**Cricetulus griseus U4/U6 small nuclear ribonucleoprotein Prp31 (I79_017847)**

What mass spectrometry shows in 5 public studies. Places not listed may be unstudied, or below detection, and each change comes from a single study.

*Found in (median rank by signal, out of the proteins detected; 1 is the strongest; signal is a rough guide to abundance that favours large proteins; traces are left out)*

CHO-K1GS cells: rank 1200 of 4700 (1 study)
CHO cells: rank 710 of 1200 (1 study)
CHO-K1 cells: rank 1700 of 4400 (3 studies, 1700 to 1800)

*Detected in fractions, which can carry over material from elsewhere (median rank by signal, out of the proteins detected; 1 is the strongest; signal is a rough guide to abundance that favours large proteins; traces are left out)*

CHO cells, subcellular fractions pooled: rank 1200 of 4600 (1 study)